== TXN, Thioredoxin in Sus scrofa ==

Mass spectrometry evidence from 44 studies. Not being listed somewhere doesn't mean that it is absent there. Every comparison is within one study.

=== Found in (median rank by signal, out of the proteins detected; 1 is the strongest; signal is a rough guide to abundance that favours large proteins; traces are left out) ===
* pancreatic ductal organoids | rank 35 of 8300 (1 study)
* muscle satellite cells | rank 27 of 2700 (1 study)
* lung | rank 68 of 4600 (1 study)
* pancreas | rank 140 of 6500 (2 studies, 110 to 170)
* lung | rank 140 of 4200 (2 studies, 87 to 190)
* adenohypophysis | rank 120 of 2600 (1 study)
* fermented sausage (Sus scrofa with Lactococcus lactis) | rank 120 of 1900 (1 study)
* IPEC-J2 cells (Sus scrofa with Salmonella enterica) | rank 130 of 2100 (1 study)
* IPEC-J2 cells | rank 130 of 2000 (1 study)
* lung upper lobe | rank 190 of 2900 (1 study)
* airway leukocytes | rank 180 of 2400 (1 study)
* lung lower lobe | rank 210 of 3200 (1 study)
* peripheral blood mononuclear cells | rank 220 of 2800 (1 study)
* liver | rank 260 of 3700 (2 studies, 150 to 370)
* right atrium | rank 310 of 5200 (1 study)
* jejunum | rank 170 of 1300 (1 study)
* left atrium | rank 350 of 5200 (1 study)
* jejunum (Sus scrofa domesticus with Porcine epidemic diarrhea virus) | rank 170 of 1300 (1 study)
* retina | rank 100 of 390 (2 studies)
* skeletal muscle | rank 150 of 780 (1 study)
* skeletal muscle | rank 240 of 1800 (4 studies, 200 to 540)
* cerebral cortex | rank 410 of 4600 (1 study)
* caudate nucleus | rank 450 of 5100 (1 study)
* distal colon | rank 360 of 3200 (1 study)
* granulosa cells | rank 400 of 3700 (2 studies, 220 to 590)
* left ventricle | rank 470 of 5000 (1 study)
* kidney | rank 410 of 3300 (1 study)
* endometrium | rank 510 of 5100 (1 study)
* right ventricle | rank 540 of 5000 (1 study)
* heart left ventricle | rank 370 of 2400 (2 studies, 290 to 460)
* articular cartilage | rank 180 of 520 (1 study)
* cecum | rank 470 of 3500 (1 study)
* heart | rank 410 of 2000 (2 studies, 390 to 430)
* anterior pituitary cells | rank 760 of 6400 (1 study)
* proximal colon | rank 590 of 3500 (1 study)
* liver | rank 390 of 1500 (1 study)
* blood plasma | rank 360 of 1000 (1 study)
* heart | rank 430 of 1400 (1 study)
* stomach pylorus | rank 650 of 3000 (1 study)
* skeletal muscle (thigh) | rank 550 of 1700 (1 study)
* triceps brachii muscle | rank 420 of 950 (1 study)
* vocal fold | rank 600 of 1600 (1 study)
* biceps femoris muscle | rank 490 of 910 (1 study)
* small intestine submucosa | rank 620 of 1300 (1 study)
* cerebrospinal fluid | rank 470 of 740 (1 study)
* skeletal muscle (upper arm) | rank 780 of 1600 (1 study)
* glomerulus | rank 740 of 1400 (1 study)
* jejunum | rank 1200 of 3500 (1 study)
* ileum | rank 1300 of 3300 (1 study)
* sperm | rank 1000 of 1700 (1 study)
* breast | rank 1200 of 2200 (1 study)
* artery | rank 1200 of 2100 (1 study)

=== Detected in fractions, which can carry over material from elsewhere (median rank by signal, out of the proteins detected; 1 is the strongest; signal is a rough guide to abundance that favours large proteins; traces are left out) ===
* kidney, cytosol | rank 63 of 1600 (1 study)
* gastric parietal cells, tubulovesicles | rank 220 of 2400 (1 study)
* gastric parietal cells, stimulation-associated vesicles | rank 270 of 2400 (1 study)
* seminal plasma, extracellular vesicles | rank 260 of 1500 (2 studies, 140 to 380)
* liver, cytosol | rank 240 of 1300 (1 study)
* small intestine, extracellular matrix | rank 180 of 700 (1 study)

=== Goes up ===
* DMD exon 52 deletion vs wild type, younger than 1 week, in skeletal muscle of domestic pigs: 2.2× (n=4)
* DMD exon 52 deletion vs wild type, 4 months old, in skeletal muscle of domestic pigs: 3.1× (n=4)
* Duchenne muscular dystrophy model (DMD exon 52 deletion) vs wild type, in skeletal muscle (tibialis cranialis) of 3.5-month-old pigs: 2.2× (n=3)